ACTR1B Actin related protein 1B, Sus scrofa

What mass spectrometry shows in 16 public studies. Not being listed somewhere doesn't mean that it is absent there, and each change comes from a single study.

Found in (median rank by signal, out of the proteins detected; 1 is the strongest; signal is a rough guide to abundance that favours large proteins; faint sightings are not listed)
- caudate nucleus | no. 460 of 5100 (1 study)
- cerebral cortex | no. 450 of 4600 (1 study)
- pancreas | no. 1200 of 6500 (2 studies, 1000 to 1300)
- longissimus dorsi muscle | no. 1200 of 5100 (1 study)
- lung | no. 1600 of 6100 (1 study)
- left ventricle | no. 1700 of 5000 (1 study)
- left atrium | no. 1800 of 5200 (1 study)
- right ventricle | no. 1800 of 5000 (1 study)
- right atrium | no. 1800 of 5200 (1 study)
- IPEC-J2 cells | no. 1300 of 2000 (1 study)
- IPEC-J2 cells (Sus scrofa with Salmonella enterica) | no. 1300 of 2100 (1 study)
- breast | no. 1400 of 2200 (1 study)
- kidney | no. 1900 of 3300 (1 study)
- endometrium | no. 2400 of 5100 (1 study)
- pancreatic ductal organoids | no. 3300 of 8300 (1 study)
- lung upper lobe | no. 2000 of 2900 (1 study)
- heart left ventricle | no. 2300 of 3500 (1 study)
- lung lower lobe | no. 2200 of 3200 (1 study)
- anterior pituitary cells | no. 3300 of 6400 (1 study)
- granulosa cells | no. 2900 of 4300 (1 study)
- liver | no. 3600 of 5600 (1 study)